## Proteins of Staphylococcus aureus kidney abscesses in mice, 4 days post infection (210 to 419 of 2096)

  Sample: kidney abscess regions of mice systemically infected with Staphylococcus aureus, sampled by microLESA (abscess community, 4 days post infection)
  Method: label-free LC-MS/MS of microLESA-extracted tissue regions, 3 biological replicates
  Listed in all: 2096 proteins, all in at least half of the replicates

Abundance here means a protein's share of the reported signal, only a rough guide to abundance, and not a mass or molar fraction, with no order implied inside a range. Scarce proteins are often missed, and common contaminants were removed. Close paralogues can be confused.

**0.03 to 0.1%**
  Acaa2
  Acadl
  Acadm
  Actn1
  Actr3
  Akr1b1
  Aldh4a1
  Aldh6a1
  Aldh9a1
  Alyref
  Anxa4
  Anxa6
  Apcs
  Apobr
  Arpc4
  Atp5f1d
  Atp5me
  Atp5mf
  Atp5pd
  Atp6v1b2
  Atp6v1e1
  Calm3/Calm2/Calm1
  Calr
  Calu
  Capza2
  Capzb
  Cat
  Cbx3
  Chmp4b
  Cltc
  Cmpk1
  Cndp2
  Cotl1
  Cox4i1
  Cox5a
  Cox5b
  Cstb
  Ctsd
  Cttn
  Des
  Dld
  Eci1
  Eef1g
  Efhd2
  Eif4a1
  Eif5a
  Esd
  Gda
  Got2
  Hdlbp
  Hint1
  Hk3
  Hmgn2
  Hspb1
  Idh2
  Iigp1
  Itgb2
  Kars1
  Lad1
  Lasp1
  Lbr
  Lrrfip1
  Marcksl1
  Mvp
  Ncf1
  Nsdhl
  Nsfl1c
  Pak2
  Pc
  Pdap1
  Pdcd6ip
  Pebp1
  Plg
  Prdx2
  Prdx4
  Psma1
  Psme1
  Ptbp1
  Rab14
  Rab7a
  Rac2
  Ran
  Rdx
  Rpl11
  Rpl17
  Rpl26
  Rpl3
  Rpl31
  Rplp0
  Rpn1
  Rps11
  Rps19
  Rps28
  Rps6
  Scp2
  Sec61b
  Serpina3n
  Serpinb1a
  Slc25a5
  Snd1
  Sord
  Srsf1
  St13
  Stat1
  Stmn1
  Suclg2
  Sumo2
  Tpd52
  Tufm
  Ube2v1
  Uqcrc2
  Vcl
  Vdac1
  Vil1
  Ywhae
  Zyx

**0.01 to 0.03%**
  Acsm2
  Aldh1l1
  Anxa11
  Apoa2
  Atp6v1a
  Atp6v1g3
  Basp1
  Canx
  Capza1
  Cast
  Cbr1
  Cct5
  Cct8
  Cd177
  Chchd3
  Cnn2
  Cp
  Cryz
  Cstdc4
  Cyb5a
  Dab2
  Dbnl
  Ddx21
  Dpysl2
  Dstn
  Dync1h1
  Ehhadh
  Eif4b
  Elavl1
  Erh
  Erp29
  Fh
  Fkbp1a
  Gpx1
  Gstp1
  Hdgf
  Hmga1
  Hmox1
  Hp1bp3
  Hspa4
  Hspg2
  Hyou1
  Immt
  Krt8
  Lgals3
  Luc7l2
  Mapt
  Mthfd1
  Nucb1
  Orm1
  Pdlim5
  pflB from Staphylococcus aureus
  Ppib
  Ppp1ca
  Ppp1r12a
  Prkcsh
  Psma7
  Rack1
  Ranbp1
  Rida
  Rnh1
  Rpl13a
  Rpl27
  Rpl5
  Rps13
  Rps2
  Rps25
  Rps27
  Rps27l
  Rps9
  Saa3
  Sarnp
  Septin11
  Septin2
  Serbp1
  Sh3bgrl3
  Snrpd2
  Snx2
  Sod2
  Srsf3
  Ssb
  Stx7
  Sun2
  Syncrip
  Top1
  Tpr
  Tsc22d1
  Tuba4a
  tuf from Staphylococcus aureus
  Uqcrb
  Uqcrc1
  Vars1
  Vasp
  Wdr1